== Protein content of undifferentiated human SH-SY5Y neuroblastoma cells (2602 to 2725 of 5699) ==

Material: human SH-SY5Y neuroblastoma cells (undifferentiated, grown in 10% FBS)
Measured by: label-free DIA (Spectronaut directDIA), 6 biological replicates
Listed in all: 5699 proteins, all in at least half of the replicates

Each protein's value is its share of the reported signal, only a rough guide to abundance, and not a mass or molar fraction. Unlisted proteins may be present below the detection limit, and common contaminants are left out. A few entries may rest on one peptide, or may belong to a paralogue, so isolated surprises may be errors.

PML: 41 ppm; NAPB: 41 ppm; RAB39A: 41 ppm; IMP4: 41 ppm; LIPA: 41 ppm; SLK: 41 ppm; WIPI2: 41 ppm; PLCB3: 41 ppm; INTS13: 41 ppm; SGF29: 41 ppm; ATAD2B: 41 ppm; ANXA1: 41 ppm.
CYB561: 41 ppm; DNAJB6: 41 ppm; TLE1: 41 ppm; TAF9: 41 ppm; AHCYL1: 41 ppm; TMED9: 41 ppm; MED18: 41 ppm; WASF2: 41 ppm; UBE2H: 41 ppm; CDK5RAP3: 41 ppm; MZT2B: 41 ppm; THUMPD3: 41 ppm.
C1orf198: 41 ppm; CMAS: 41 ppm; FUCA1: 41 ppm; BUB1B: 41 ppm; ACYP1: 41 ppm; CYP26C1: 41 ppm; FRG1: 41 ppm; CDC40: 41 ppm; PREPL: 41 ppm; ACSL3: 41 ppm; NGDN: 41 ppm; FASTKD2: 41 ppm.
RRS1: 40 ppm; PPP1R8: 40 ppm; SGSH: 40 ppm; MRPS26: 40 ppm; PFN2: 40 ppm; METTL3: 40 ppm; PRCC: 40 ppm; EXOC8: 40 ppm; TOM1L1: 40 ppm; ATP6V1C1: 40 ppm; RABGGTA: 40 ppm; KGD4: 40 ppm.
OGA: 40 ppm; NUDT16: 40 ppm; MVB12A: 40 ppm; TCEAL4: 40 ppm; LBH: 40 ppm; LSM1: 40 ppm; LANCL2: 40 ppm; S100A10: 40 ppm; DOCK11: 40 ppm; CUL3: 40 ppm; PCCB: 40 ppm; PDLIM5: 40 ppm.
GPX4: 40 ppm; GCLC: 40 ppm; ITPK1: 40 ppm; CNOT9: 40 ppm; LIG1: 40 ppm; STRBP: 40 ppm; UBQLN2: 40 ppm; YIPF3: 40 ppm; CHID1: 40 ppm; MACF1: 40 ppm; TOR3A: 39 ppm; SKIC3: 39 ppm.
USP27X/USP22: 39 ppm; MMS19: 39 ppm; SUPV3L1: 39 ppm; RRBP1: 39 ppm; KLHL13: 39 ppm; PPOX: 39 ppm; GPT2: 39 ppm; GSPT2: 39 ppm; CUL5: 39 ppm; ORC6: 39 ppm; PHOX2B: 39 ppm; UTP14A: 39 ppm.
EMC8: 39 ppm; PDS5A: 39 ppm; TWF1: 39 ppm; RRP9: 39 ppm; DIS3: 39 ppm; EGLN1: 39 ppm; H1-0: 39 ppm; ATPAF2: 39 ppm; ARSA: 39 ppm; CPT1A: 39 ppm; GAB2: 39 ppm; MRPS5: 39 ppm.
ESYT2: 39 ppm; MRC2: 39 ppm; STXBP3: 39 ppm; HDHD3: 39 ppm; DCAF13: 39 ppm; USP47: 39 ppm; MRI1: 39 ppm; MTOR: 39 ppm; SPEN: 39 ppm; RIDA: 39 ppm; PRPF39: 39 ppm; MAD2L2: 38 ppm.
S100A4: 38 ppm; MRPL23: 38 ppm; UTP4: 38 ppm; ZC3H7B: 38 ppm; SH3PXD2B: 38 ppm; FCF1: 38 ppm; TRAPPC1: 38 ppm; ANAPC4: 38 ppm; POLDIP3: 38 ppm; SYT1: 38 ppm; SLC39A10: 38 ppm; JAM3: 38 ppm.
SPRYD4: 38 ppm; REPS1: 38 ppm; SLC8A3: 38 ppm; ITGAV: 38 ppm.